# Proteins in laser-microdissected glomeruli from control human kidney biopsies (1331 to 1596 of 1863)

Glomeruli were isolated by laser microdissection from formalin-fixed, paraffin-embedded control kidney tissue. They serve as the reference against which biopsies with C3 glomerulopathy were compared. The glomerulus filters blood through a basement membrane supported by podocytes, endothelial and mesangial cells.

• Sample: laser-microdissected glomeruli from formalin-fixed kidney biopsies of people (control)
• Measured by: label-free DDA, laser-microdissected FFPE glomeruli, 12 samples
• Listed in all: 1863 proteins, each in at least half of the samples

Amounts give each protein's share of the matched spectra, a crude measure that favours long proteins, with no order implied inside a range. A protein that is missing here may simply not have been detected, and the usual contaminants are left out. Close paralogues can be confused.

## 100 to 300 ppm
{"gene_name": "AP1B1", "accession": "Q10567", "protein_name": "AP-1 complex subunit beta-1"}
{"gene_name": "APOC3", "accession": "P02656", "protein_name": "Apolipoprotein C-III"}
{"gene_name": "ARPC5L", "accession": "Q9BPX5", "protein_name": "Actin-related protein 2/3 complex subunit 5-like protein"}
{"gene_name": "EHHADH", "accession": "Q08426", "protein_name": "Peroxisomal bifunctional enzyme"}
{"gene_name": "EIF1B/EIF1", "accession": "O60739", "protein_name": "Eukaryotic translation initiation factor 1b"}
{"gene_name": "EIF3L", "accession": "Q9Y262", "protein_name": "Eukaryotic translation initiation factor 3 subunit L"}
{"gene_name": "EPHX2", "accession": "P34913", "protein_name": "Bifunctional epoxide hydrolase 2"}
{"gene_name": "GARS1", "accession": "P41250", "protein_name": "Glycine--tRNA ligase"}
{"gene_name": "LGALS8", "accession": "O00214", "protein_name": "Galectin-8"}
{"gene_name": "NAXE", "accession": "Q8NCW5", "protein_name": "NAD(P)H-hydrate epimerase"}
{"gene_name": "PLP2", "accession": "Q04941", "protein_name": "Proteolipid protein 2"}
{"gene_name": "PSMB10", "accession": "P40306", "protein_name": "Proteasome subunit beta type-10"}
{"gene_name": "SNTA1", "accession": "Q13424", "protein_name": "Alpha-1-syntrophin"}
{"gene_name": "TMED7", "accession": "Q9Y3B3", "protein_name": "Transmembrane emp24 domain-containing protein 7"}
{"gene_name": "UACA", "accession": "Q9BZF9", "protein_name": "Uveal autoantigen with coiled-coil domains and ankyrin repeats"}

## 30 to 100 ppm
{"gene_name": "AASS", "protein_id": "Q9UDR5", "protein_name": "Alpha-aminoadipic semialdehyde synthase, mitochondrial"}
{"gene_name": "ABAT", "protein_id": "P80404", "protein_name": "4-aminobutyrate aminotransferase, mitochondrial"}
{"gene_name": "ABHD10", "protein_id": "Q9NUJ1", "protein_name": "Palmitoyl-protein thioesterase ABHD10, mitochondrial"}
{"gene_name": "ACADSB", "protein_id": "P45954", "protein_name": "Short/branched chain specific acyl-CoA dehydrogenase, mitochondrial"}
{"gene_name": "ADAM10", "protein_id": "O14672", "protein_name": "Disintegrin and metalloproteinase domain-containing protein 10"}
{"gene_name": "AFAP1L2", "protein_id": "Q8N4X5", "protein_name": "Actin filament-associated protein 1-like 2"}
{"gene_name": "AHSA1", "protein_id": "O95433", "protein_name": "Activator of 90 kDa heat shock protein ATPase homolog 1"}
{"gene_name": "AIMP2", "protein_id": "Q13155", "protein_name": "Aminoacyl tRNA synthase complex-interacting multifunctional protein 2"}
{"gene_name": "AKR7A3", "protein_id": "O95154", "protein_name": "Aldo-keto reductase family 7 member A3"}
{"gene_name": "ALDH3A1/ALDH3B2/ALDH3A2", "protein_id": "P30838", "protein_name": "Aldehyde dehydrogenase, dimeric NADP-preferring"}
{"gene_name": "ANO6", "protein_id": "Q4KMQ2", "protein_name": "Anoctamin-6"}
{"gene_name": "ANP32E", "protein_id": "Q9BTT0", "protein_name": "Acidic leucine-rich nuclear phosphoprotein 32 family member E"}
{"gene_name": "AP1M1", "protein_id": "Q9BXS5", "protein_name": "AP-1 complex subunit mu-1"}
{"gene_name": "AP2S1", "protein_id": "P53680", "protein_name": "AP-2 complex subunit sigma"}
{"gene_name": "AP3S1", "protein_id": "Q92572", "protein_name": "AP-3 complex subunit sigma-1"}
{"gene_name": "APOC1", "protein_id": "P02654", "protein_name": "Apolipoprotein C-I"}
{"gene_name": "ARL8A", "protein_id": "Q96BM9", "protein_name": "ADP-ribosylation factor-like protein 8A"}
{"gene_name": "ASL", "protein_id": "P04424", "protein_name": "Argininosuccinate lyase"}
{"gene_name": "ATAD3C/ATAD3B", "protein_id": "Q5T2N8", "protein_name": "ATPase family AAA domain-containing protein 3C"}
{"gene_name": "ATP5ME", "protein_id": "P56385", "protein_name": "ATP synthase F(0) complex subunit e, mitochondrial"}
{"gene_name": "ATP5PF", "protein_id": "P18859", "protein_name": "ATP synthase peripheral stalk subunit F6, mitochondrial"}
{"gene_name": "ATP6V1F", "protein_id": "Q16864", "protein_name": "V-type proton ATPase subunit F"}
{"gene_name": "ATP6V1G1/ATP6V1G2", "protein_id": "O75348", "protein_name": "V-type proton ATPase subunit G 1"}
{"gene_name": "ATP6V1H", "protein_id": "Q9UI12", "protein_name": "V-type proton ATPase subunit H"}
{"gene_name": "BBOX1", "protein_id": "O75936", "protein_name": "Gamma-butyrobetaine dioxygenase"}
{"gene_name": "BGN", "protein_id": "P21810", "protein_name": "Biglycan"}
{"gene_name": "BRK1", "protein_id": "Q8WUW1", "protein_name": "Protein BRICK1"}
{"gene_name": "C1orf198", "protein_id": "Q9H425", "protein_name": "Uncharacterized protein C1orf198"}
{"gene_name": "C1QB", "protein_id": "P02746", "protein_name": "Complement C1q subcomponent subunit B"}
{"gene_name": "C1QC", "protein_id": "P02747", "protein_name": "Complement C1q subcomponent subunit C"}
{"gene_name": "CASK", "protein_id": "O14936", "protein_name": "Peripheral plasma membrane protein CASK"}
{"gene_name": "CASKIN2", "protein_id": "Q8WXE0", "protein_name": "Caskin-2"}
{"gene_name": "CD109", "protein_id": "Q6YHK3", "protein_name": "CD109 antigen"}
{"gene_name": "CD74", "protein_id": "P04233", "protein_name": "HLA class II histocompatibility antigen gamma chain"}
{"gene_name": "CD99", "protein_id": "P14209", "protein_name": "CD99 antigen"}
{"gene_name": "CDC42BPB", "protein_id": "Q9Y5S2", "protein_name": "Serine/threonine-protein kinase MRCK beta"}
{"gene_name": "CDH5", "protein_id": "P33151", "protein_name": "Cadherin-5"}
{"gene_name": "CDK14/CDK1/CDK4/…", "protein_id": "O94921", "protein_name": "Cyclin-dependent kinase 14"}
{"gene_name": "CFD", "protein_id": "P00746", "protein_name": "Complement factor D"}
{"gene_name": "CFHR2", "protein_id": "P36980", "protein_name": "Complement factor H-related protein 2"}
{"gene_name": "CFL2", "protein_id": "Q9Y281", "protein_name": "Cofilin-2"}
{"gene_name": "CHMP4C/CHMP4B", "protein_id": "Q96CF2", "protein_name": "Charged multivesicular body protein 4c"}
{"gene_name": "CLINT1", "protein_id": "Q14677", "protein_name": "Clathrin interactor 1"}
{"gene_name": "CMAS", "protein_id": "Q8NFW8", "protein_name": "N-acylneuraminate cytidylyltransferase"}
{"gene_name": "CNP", "protein_id": "P09543", "protein_name": "2',3'-cyclic-nucleotide 3'-phosphodiesterase"}
{"gene_name": "COL15A1", "protein_id": "P39059", "protein_name": "Collagen alpha-1(XV) chain"}
{"gene_name": "CORO1A", "protein_id": "P31146", "protein_name": "Coronin-1A"}
{"gene_name": "COX6B1", "protein_id": "P14854", "protein_name": "Cytochrome c oxidase subunit 6B1"}
{"gene_name": "COX6C", "protein_id": "P09669", "protein_name": "Cytochrome c oxidase subunit 6C"}
{"gene_name": "CPSF6", "protein_id": "Q16630", "protein_name": "Cleavage and polyadenylation specificity factor subunit 6"}
{"gene_name": "CSE1L", "protein_id": "P55060", "protein_name": "Exportin-2"}
{"gene_name": "CTSB", "protein_id": "P07858", "protein_name": "Cathepsin B"}
{"gene_name": "CTSG", "protein_id": "P08311", "protein_name": "Cathepsin G"}
{"gene_name": "DDRGK1", "protein_id": "Q96HY6", "protein_name": "DDRGK domain-containing protein 1"}
{"gene_name": "DDX19B", "protein_id": "Q9UMR2", "protein_name": "ATP-dependent RNA helicase DDX19B"}
{"gene_name": "DEK", "protein_id": "P35659", "protein_name": "Protein DEK"}
{"gene_name": "DES", "protein_id": "P17661", "protein_name": "Desmin"}
{"gene_name": "DIABLO", "protein_id": "Q9NR28", "protein_name": "Diablo IAP-binding mitochondrial protein"}
{"gene_name": "DNAJA2", "protein_id": "O60884", "protein_name": "DnaJ homolog subfamily A member 2"}
{"gene_name": "DPEP1", "protein_id": "P16444", "protein_name": "Dipeptidase 1"}
{"gene_name": "DPP3", "protein_id": "Q9NY33", "protein_name": "Dipeptidyl peptidase 3"}
{"gene_name": "DTD1", "protein_id": "Q8TEA8", "protein_name": "D-aminoacyl-tRNA deacylase 1"}
{"gene_name": "DTNB/DTNA", "protein_id": "O60941", "protein_name": "Dystrobrevin beta"}
{"gene_name": "DUSP23", "protein_id": "Q9BVJ7", "protein_name": "Dual specificity protein phosphatase 23"}
{"gene_name": "ECHDC1", "protein_id": "Q9NTX5", "protein_name": "Ethylmalonyl-CoA decarboxylase"}
{"gene_name": "EEF1B2", "protein_id": "P24534", "protein_name": "Elongation factor 1-beta"}
{"gene_name": "EIF2S2", "protein_id": "P20042", "protein_name": "Eukaryotic translation initiation factor 2 subunit 2"}
{"gene_name": "EIF3K", "protein_id": "Q9UBQ5", "protein_name": "Eukaryotic translation initiation factor 3 subunit K"}
{"gene_name": "EIF3M", "protein_id": "Q7L2H7", "protein_name": "Eukaryotic translation initiation factor 3 subunit M"}
{"gene_name": "EIF6", "protein_id": "P56537", "protein_name": "Eukaryotic translation initiation factor 6"}
{"gene_name": "ELMO1/ELMO2", "protein_id": "Q92556", "protein_name": "Engulfment and cell motility protein 1"}
{"gene_name": "EPS15L1", "protein_id": "Q9UBC2", "protein_name": "Epidermal growth factor receptor substrate 15-like 1"}
{"gene_name": "ERAP1", "protein_id": "Q9NZ08", "protein_name": "Endoplasmic reticulum aminopeptidase 1"}
{"gene_name": "ERGIC1", "protein_id": "Q969X5", "protein_name": "Endoplasmic reticulum-Golgi intermediate compartment protein 1"}
{"gene_name": "EWSR1", "protein_id": "Q01844", "protein_name": "RNA-binding protein EWS"}
{"gene_name": "EXOC2", "protein_id": "Q96KP1", "protein_name": "Exocyst complex component 2"}
{"gene_name": "FAM162A", "protein_id": "Q96A26", "protein_name": "Protein FAM162A"}
{"gene_name": "FAM98B/FAM98A", "protein_id": "Q52LJ0", "protein_name": "Protein FAM98B"}
{"gene_name": "FASN", "protein_id": "P49327", "protein_name": "Fatty acid synthase"}
{"gene_name": "FLT1", "protein_id": "P17948", "protein_name": "Vascular endothelial growth factor receptor 1"}
{"gene_name": "FMN2", "protein_id": "Q9NZ56", "protein_name": "Formin-2"}
{"gene_name": "FNTA", "protein_id": "P49354", "protein_name": "Protein farnesyltransferase/geranylgeranyltransferase type-1 subunit alpha"}
{"gene_name": "G3BP2", "protein_id": "Q9UN86", "protein_name": "Ras GTPase-activating protein-binding protein 2"}
{"gene_name": "GCN1", "protein_id": "Q92616", "protein_name": "Stalled ribosome sensor GCN1"}
{"gene_name": "GFUS", "protein_id": "Q13630", "protein_name": "GDP-L-fucose synthase"}
{"gene_name": "GIMAP1", "protein_id": "Q8WWP7", "protein_name": "GTPase IMAP family member 1"}
{"gene_name": "GJA5", "protein_id": "P36382", "protein_name": "Gap junction alpha-5 protein"}
{"gene_name": "GLRX", "protein_id": "P35754", "protein_name": "Glutaredoxin-1"}
{"gene_name": "GM2A", "protein_id": "P17900", "protein_name": "Ganglioside GM2 activator"}
{"gene_name": "GMFG", "protein_id": "O60234", "protein_name": "Glia maturation factor gamma"}
{"gene_name": "GNAI1", "protein_id": "P63096", "protein_name": "Guanine nucleotide-binding protein G(i) subunit alpha-1"}
{"gene_name": "GNAZ/GNA13", "protein_id": "P19086", "protein_name": "Guanine nucleotide-binding protein G(z) subunit alpha"}
{"gene_name": "GNL1", "protein_id": "P36915", "protein_name": "Guanine nucleotide-binding protein-like 1"}
{"gene_name": "GOLPH3L/GOLPH3", "protein_id": "Q9H4A5", "protein_name": "Golgi phosphoprotein 3-like"}
{"gene_name": "GSTA2/GSTA3/GSTA5", "protein_id": "P09210", "protein_name": "Glutathione S-transferase A2"}
{"gene_name": "GSTM2", "protein_id": "P28161", "protein_name": "Glutathione S-transferase Mu 2"}
{"gene_name": "GTF2I", "protein_id": "P78347", "protein_name": "General transcription factor II-I"}
{"gene_name": "H1-3", "protein_id": "P16402", "protein_name": "Histone H1.3"}
{"gene_name": "H2BC1", "protein_id": "Q96A08", "protein_name": "Histone H2B type 1-A"}
{"gene_name": "HACD3", "protein_id": "Q9P035", "protein_name": "Very-long-chain (3R)-3-hydroxyacyl-CoA dehydratase 3"}
{"gene_name": "HARS1", "protein_id": "P12081", "protein_name": "Histidine--tRNA ligase, cytoplasmic"}
{"gene_name": "HBG1", "protein_id": "P69891", "protein_name": "Hemoglobin subunit gamma-1"}
{"gene_name": "HDAC3/HDAC1/HDAC2", "protein_id": "O15379", "protein_name": "Histone deacetylase 3"}
{"gene_name": "HIP1", "protein_id": "O00291", "protein_name": "Huntingtin-interacting protein 1"}
{"gene_name": "HLA-DPA1", "protein_id": "P20036", "protein_name": "HLA class II histocompatibility antigen, DP alpha 1 chain"}
{"gene_name": "HMGB2", "protein_id": "P26583", "protein_name": "High mobility group protein B2"}
{"gene_name": "HTRA1", "protein_id": "Q92743", "protein_name": "Serine protease HTRA1"}
{"gene_name": "HYDIN", "protein_id": "Q4G0P3", "protein_name": "Hydrocephalus-inducing protein homolog"}
{"gene_name": "IARS2", "protein_id": "Q9NSE4", "protein_name": "Isoleucine--tRNA ligase, mitochondrial"}
{"gene_name": "IFI16/PYHIN1", "protein_id": "Q16666", "protein_name": "Gamma-interferon-inducible protein 16"}
{"gene_name": "IGHV7-4-1", "protein_id": "A0A0J9YVY3", "protein_name": "Immunoglobulin heavy variable 7-4-1"}
{"gene_name": "IGKV3D-11/IGKV3-11", "protein_id": "A0A0A0MRZ8", "protein_name": "Immunoglobulin kappa variable 3D-11"}
{"gene_name": "IGLV3-12/IGLV3-9/IGLV3-1/…", "protein_id": "A0A075B6K2", "protein_name": "Immunoglobulin lambda variable 3-12"}
{"gene_name": "ISG15", "protein_id": "P05161", "protein_name": "Ubiquitin-like protein ISG15"}
{"gene_name": "ISOC2", "protein_id": "Q96AB3", "protein_name": "Isochorismatase domain-containing protein 2"}
{"gene_name": "LAMTOR5", "protein_id": "O43504", "protein_name": "Ragulator complex protein LAMTOR5"}
{"gene_name": "LCP1", "protein_id": "P13796", "protein_name": "Plastin-2"}
{"gene_name": "LGALS7", "protein_id": "P47929", "protein_name": "Galectin-7"}
{"gene_name": "LYPLA2", "protein_id": "O95372", "protein_name": "Acyl-protein thioesterase 2"}
{"gene_name": "MAOA", "protein_id": "P21397", "protein_name": "Amine oxidase [flavin-containing] A"}
{"gene_name": "MAVS", "protein_id": "Q7Z434", "protein_name": "Mitochondrial antiviral-signaling protein"}
{"gene_name": "ME1", "protein_id": "P48163", "protein_name": "NADP-dependent malic enzyme"}
{"gene_name": "METAP1", "protein_id": "P53582", "protein_name": "Methionine aminopeptidase 1"}
{"gene_name": "MFAP2", "protein_id": "P55001", "protein_name": "Microfibrillar-associated protein 2"}
{"gene_name": "MGLL", "protein_id": "Q99685", "protein_name": "Monoglyceride lipase"}
{"gene_name": "MGST3", "protein_id": "O14880", "protein_name": "Glutathione S-transferase 3, mitochondrial"}
{"gene_name": "MRC2", "protein_id": "Q9UBG0", "protein_name": "C-type mannose receptor 2"}
{"gene_name": "MSI1/MSI2", "protein_id": "O43347", "protein_name": "RNA-binding protein Musashi homolog 1"}
{"gene_name": "MTCH2", "protein_id": "Q9Y6C9", "protein_name": "Mitochondrial carrier homolog 2"}
{"gene_name": "MTPN", "protein_id": "P58546", "protein_name": "Myotrophin"}
{"gene_name": "MYL1", "protein_id": "P05976", "protein_name": "Myosin light chain 1/3, skeletal muscle isoform"}
{"gene_name": "NAGK", "protein_id": "Q9UJ70", "protein_name": "N-acetyl-D-glucosamine kinase"}
{"gene_name": "NAP1L1", "protein_id": "P55209", "protein_name": "Nucleosome assembly protein 1-like 1"}
{"gene_name": "NAXD", "protein_id": "Q8IW45", "protein_name": "ATP-dependent (S)-NAD(P)H-hydrate dehydratase"}
{"gene_name": "NDUFA12", "protein_id": "Q9UI09", "protein_name": "NADH dehydrogenase [ubiquinone] 1 alpha subcomplex subunit 12"}
{"gene_name": "NDUFA13", "protein_id": "Q9P0J0", "protein_name": "NADH dehydrogenase [ubiquinone] 1 alpha subcomplex subunit 13"}
{"gene_name": "NDUFA4", "protein_id": "O00483", "protein_name": "Cytochrome c oxidase subunit NDUFA4"}
{"gene_name": "NDUFB10", "protein_id": "O96000", "protein_name": "NADH dehydrogenase [ubiquinone] 1 beta subcomplex subunit 10"}
{"gene_name": "NDUFB11", "protein_id": "Q9NX14", "protein_name": "NADH dehydrogenase [ubiquinone] 1 beta subcomplex subunit 11, mitochondrial"}
{"gene_name": "NDUFB4", "protein_id": "O95168", "protein_name": "NADH dehydrogenase [ubiquinone] 1 beta subcomplex subunit 4"}
{"gene_name": "NDUFB9", "protein_id": "Q9Y6M9", "protein_name": "NADH dehydrogenase [ubiquinone] 1 beta subcomplex subunit 9"}
{"gene_name": "NECTIN2", "protein_id": "Q92692", "protein_name": "Nectin-2"}
{"gene_name": "NHLRC2", "protein_id": "Q8NBF2", "protein_name": "NHL repeat-containing protein 2"}
{"gene_name": "NIPSNAP1", "protein_id": "Q9BPW8", "protein_name": "Protein NipSnap homolog 1"}
{"gene_name": "NIPSNAP2", "protein_id": "O75323", "protein_name": "Protein NipSnap homolog 2"}
{"gene_name": "NIPSNAP3B/NIPSNAP3A", "protein_id": "Q9BS92", "protein_name": "Protein NipSnap homolog 3B"}
{"gene_name": "NOL3", "protein_id": "O60936", "protein_name": "Nucleolar protein 3"}
{"gene_name": "NPC2", "protein_id": "P61916", "protein_name": "NPC intracellular cholesterol transporter 2"}
{"gene_name": "NRGN", "protein_id": "Q92686", "protein_name": "Neurogranin"}
{"gene_name": "NSF", "protein_id": "P46459", "protein_name": "Vesicle-fusing ATPase"}
{"gene_name": "OPA1", "protein_id": "O60313", "protein_name": "Dynamin-like GTPase OPA1, mitochondrial"}
{"gene_name": "PABPN1", "protein_id": "Q86U42", "protein_name": "Polyadenylate-binding protein 2"}
{"gene_name": "PACSIN2", "protein_id": "Q9UNF0", "protein_name": "Protein kinase C and casein kinase substrate in neurons protein 2"}
{"gene_name": "PAPSS1", "protein_id": "O43252", "protein_name": "Bifunctional 3'-phosphoadenosine 5'-phosphosulfate synthase 1"}
{"gene_name": "PCYT1A/PCYT1B", "protein_id": "P49585", "protein_name": "Choline-phosphate cytidylyltransferase A"}
{"gene_name": "PGLYRP2", "protein_id": "Q96PD5", "protein_name": "N-acetylmuramoyl-L-alanine amidase"}
{"gene_name": "PIN1", "protein_id": "Q13526", "protein_name": "Peptidyl-prolyl cis-trans isomerase NIMA-interacting 1"}
{"gene_name": "PITPNA", "protein_id": "Q00169", "protein_name": "Phosphatidylinositol transfer protein alpha isoform"}
{"gene_name": "PITPNB", "protein_id": "P48739", "protein_name": "Phosphatidylinositol transfer protein beta isoform"}
{"gene_name": "PKP1", "protein_id": "Q13835", "protein_name": "Plakophilin-1"}
{"gene_name": "PLAA", "protein_id": "Q9Y263", "protein_name": "Phospholipase A-2-activating protein"}
{"gene_name": "PLD3", "protein_id": "Q8IV08", "protein_name": "5'-3' exonuclease PLD3"}
{"gene_name": "PML", "protein_id": "P29590", "protein_name": "Protein PML"}
{"gene_name": "POR", "protein_id": "P16435", "protein_name": "NADPH--cytochrome P450 reductase"}
{"gene_name": "POTEI/POTEE", "protein_id": "P0CG38", "protein_name": "POTE ankyrin domain family member I"}
{"gene_name": "PRAF2", "protein_id": "O60831", "protein_name": "PRA1 family protein 2"}
{"gene_name": "PRKAA1", "protein_id": "Q13131", "protein_name": "5'-AMP-activated protein kinase catalytic subunit alpha-1"}
{"gene_name": "PRKG1", "protein_id": "Q13976", "protein_name": "cGMP-dependent protein kinase 1"}
{"gene_name": "PRKRA", "protein_id": "O75569", "protein_name": "Interferon-inducible double-stranded RNA-dependent protein kinase activator A"}
{"gene_name": "PSIP1", "protein_id": "O75475", "protein_name": "PC4 and SFRS1-interacting protein"}
{"gene_name": "PSMB5", "protein_id": "P28074", "protein_name": "Proteasome subunit beta type-5"}
{"gene_name": "PSMB6", "protein_id": "P28072", "protein_name": "Proteasome subunit beta type-6"}
{"gene_name": "PSMB9", "protein_id": "P28065", "protein_name": "Proteasome subunit beta type-9"}
{"gene_name": "PSMD12", "protein_id": "O00232", "protein_name": "26S proteasome non-ATPase regulatory subunit 12"}
{"gene_name": "PSMD14", "protein_id": "O00487", "protein_name": "26S proteasome non-ATPase regulatory subunit 14"}
{"gene_name": "PSMD8", "protein_id": "P48556", "protein_name": "26S proteasome non-ATPase regulatory subunit 8"}
{"gene_name": "PTK2/PTK2B", "protein_id": "Q05397", "protein_name": "Focal adhesion kinase 1"}
{"gene_name": "PTPN23", "protein_id": "Q9H3S7", "protein_name": "Tyrosine-protein phosphatase non-receptor type 23"}
{"gene_name": "PURB", "protein_id": "Q96QR8", "protein_name": "Transcriptional regulator protein Pur-beta"}
{"gene_name": "RAB8A", "protein_id": "P61006", "protein_name": "Ras-related protein Rab-8A"}
{"gene_name": "RARRES2", "protein_id": "Q99969", "protein_name": "Retinoic acid receptor responder protein 2"}
{"gene_name": "RASSF8", "protein_id": "Q8NHQ8", "protein_name": "Ras association domain-containing protein 8"}
{"gene_name": "RFTN1", "protein_id": "Q14699", "protein_name": "Raftlin"}
{"gene_name": "RHOG", "protein_id": "P84095", "protein_name": "Rho-related GTP-binding protein RhoG"}
{"gene_name": "RPL29", "protein_id": "P47914", "protein_name": "Large ribosomal subunit protein eL29"}
{"gene_name": "RPL30", "protein_id": "P62888", "protein_name": "Large ribosomal subunit protein eL30"}
{"gene_name": "RPL31", "protein_id": "P62899", "protein_name": "Large ribosomal subunit protein eL31"}
{"gene_name": "RPL34", "protein_id": "P49207", "protein_name": "Large ribosomal subunit protein eL34"}
{"gene_name": "RPL35", "protein_id": "P42766", "protein_name": "Large ribosomal subunit protein uL29"}
{"gene_name": "RPS10/RPS10P5", "protein_id": "P46783", "protein_name": "Small ribosomal subunit protein eS10"}
{"gene_name": "RPS26/RPS26P11", "protein_id": "P62854", "protein_name": "Small ribosomal subunit protein eS26"}
{"gene_name": "RRAS2", "protein_id": "P62070", "protein_name": "Ras-related protein R-Ras2"}
{"gene_name": "SAFB2/SAFB", "protein_id": "Q14151", "protein_name": "Scaffold attachment factor B2"}
{"gene_name": "SCAMP2", "protein_id": "O15127", "protein_name": "Secretory carrier-associated membrane protein 2"}
{"gene_name": "SEC61A1/SEC61A2", "protein_id": "P61619", "protein_name": "Protein transport protein Sec61 subunit alpha isoform 1"}
{"gene_name": "SEPTIN5", "protein_id": "Q99719", "protein_name": "Septin-5"}
{"gene_name": "SF3A1", "protein_id": "Q15459", "protein_name": "Splicing factor 3A subunit 1"}
{"gene_name": "SH3GLB2", "protein_id": "Q9NR46", "protein_name": "Endophilin-B2"}
{"gene_name": "SHANK3", "protein_id": "Q9BYB0", "protein_name": "SH3 and multiple ankyrin repeat domains protein 3"}
{"gene_name": "SIRPB1/SIRPA/SIRPG", "protein_id": "O00241", "protein_name": "Signal-regulatory protein beta-1"}
{"gene_name": "SLC3A2", "protein_id": "P08195", "protein_name": "Amino acid transporter heavy chain SLC3A2"}
{"gene_name": "SLC44A1", "protein_id": "Q8WWI5", "protein_name": "Choline transporter-like protein 1"}
{"gene_name": "SNAP23", "protein_id": "O00161", "protein_name": "Synaptosomal-associated protein 23"}
{"gene_name": "SNAPIN", "protein_id": "O95295", "protein_name": "SNARE-associated protein Snapin"}
{"gene_name": "SNRPA1", "protein_id": "P09661", "protein_name": "U2 small nuclear ribonucleoprotein A'"}
{"gene_name": "SNTB1", "protein_id": "Q13884", "protein_name": "Beta-1-syntrophin"}
{"gene_name": "SNX27", "protein_id": "Q96L92", "protein_name": "Sorting nexin-27"}
{"gene_name": "SNX9", "protein_id": "Q9Y5X1", "protein_name": "Sorting nexin-9"}
{"gene_name": "SORT1", "protein_id": "Q99523", "protein_name": "Sortilin"}
{"gene_name": "SRSF3", "protein_id": "P84103", "protein_name": "Serine/arginine-rich splicing factor 3"}
{"gene_name": "STRAP", "protein_id": "Q9Y3F4", "protein_name": "Serine-threonine kinase receptor-associated protein"}
{"gene_name": "STX4", "protein_id": "Q12846", "protein_name": "Syntaxin-4"}
{"gene_name": "SUMO3/SUMO2/SUMO4", "protein_id": "P55854", "protein_name": "Small ubiquitin-related modifier 3"}
{"gene_name": "SYPL1", "protein_id": "Q16563", "protein_name": "Synaptophysin-like protein 1"}
{"gene_name": "TAP2", "protein_id": "Q03519", "protein_name": "Antigen peptide transporter 2"}
{"gene_name": "TARS1", "protein_id": "P26639", "protein_name": "Threonine--tRNA ligase 1, cytoplasmic"}
{"gene_name": "TAX1BP3", "protein_id": "O14907", "protein_name": "Tax1-binding protein 3"}
{"gene_name": "TCEAL5/TCEAL6/TCEAL3", "protein_id": "Q5H9L2", "protein_name": "Transcription elongation factor A protein-like 5"}
{"gene_name": "THEM6", "protein_id": "Q8WUY1", "protein_name": "Protein THEM6"}
{"gene_name": "TJP2", "protein_id": "Q9UDY2", "protein_name": "Tight junction protein 2"}
{"gene_name": "TMED9", "protein_id": "Q9BVK6", "protein_name": "Transmembrane emp24 domain-containing protein 9"}
{"gene_name": "TMEM205", "protein_id": "Q6UW68", "protein_name": "Transmembrane protein 205"}
{"gene_name": "TMEM245", "protein_id": "Q9H330", "protein_name": "Transmembrane protein 245"}
{"gene_name": "TMX1", "protein_id": "Q9H3N1", "protein_name": "Thioredoxin-related transmembrane protein 1"}
{"gene_name": "TOM1", "protein_id": "O60784", "protein_name": "Target of Myb1 membrane trafficking protein"}
{"gene_name": "TOMM70", "protein_id": "O94826", "protein_name": "Mitochondrial import receptor subunit TOM70"}
{"gene_name": "TRA2B", "protein_id": "P62995", "protein_name": "Transformer-2 protein homolog beta"}
{"gene_name": "TRAPPC3", "protein_id": "O43617", "protein_name": "Trafficking protein particle complex subunit 3"}
{"gene_name": "TSN", "protein_id": "Q15631", "protein_name": "Translin"}
{"gene_name": "TSPAN9", "protein_id": "O75954", "protein_name": "Tetraspanin-9"}
{"gene_name": "TSTD1", "protein_id": "Q8NFU3", "protein_name": "Thiosulfate:glutathione sulfurtransferase"}
{"gene_name": "TTC38", "protein_id": "Q5R3I4", "protein_name": "Tetratricopeptide repeat protein 38"}
{"gene_name": "TUBB4A", "protein_id": "P04350", "protein_name": "Tubulin beta-4A chain"}
{"gene_name": "TYMP", "protein_id": "P19971", "protein_name": "Thymidine phosphorylase"}
{"gene_name": "U2AF1", "protein_id": "Q01081", "protein_name": "Splicing factor U2AF 35 kDa subunit"}
{"gene_name": "UBE2M", "protein_id": "P61081", "protein_name": "NEDD8-conjugating enzyme Ubc12"}
{"gene_name": "UBQLN4/UBQLN1", "protein_id": "Q9NRR5", "protein_name": "Ubiquilin-4"}
{"gene_name": "UFC1", "protein_id": "Q9Y3C8", "protein_name": "Ubiquitin-fold modifier-conjugating enzyme 1"}
{"gene_name": "UFL1", "protein_id": "O94874", "protein_name": "E3 UFM1-protein ligase 1"}
{"gene_name": "UFM1", "protein_id": "P61960", "protein_name": "Ubiquitin-fold modifier 1"}
{"gene_name": "UPF1", "protein_id": "Q92900", "protein_name": "Regulator of nonsense transcripts 1"}
{"gene_name": "UROD", "protein_id": "P06132", "protein_name": "Uroporphyrinogen decarboxylase"}
{"gene_name": "USP14", "protein_id": "P54578", "protein_name": "Ubiquitin carboxyl-terminal hydrolase 14"}
{"gene_name": "VPS13C", "protein_id": "Q709C8", "protein_name": "Intermembrane lipid transfer protein VPS13C"}
{"gene_name": "VTA1", "protein_id": "Q9NP79", "protein_name": "Vacuolar protein sorting-associated protein VTA1 homolog"}
{"gene_name": "WDFY1", "protein_id": "Q8IWB7", "protein_name": "WD repeat and FYVE domain-containing protein 1"}
{"gene_name": "WIPF3", "protein_id": "A6NGB9", "protein_name": "WAS/WASL-interacting protein family member 3"}
{"gene_name": "YAP1", "protein_id": "P46937", "protein_name": "Transcriptional coactivator YAP1"}
{"gene_name": "YBX1", "protein_id": "P67809", "protein_name": "Y-box-binding protein 1"}
{"gene_name": "YES1/LYN/HCK/…", "protein_id": "P07947", "protein_name": "Tyrosine-protein kinase Yes"}
{"gene_name": "ZNF207", "protein_id": "O43670", "protein_name": "BUB3-interacting and GLEBS motif-containing protein ZNF207"}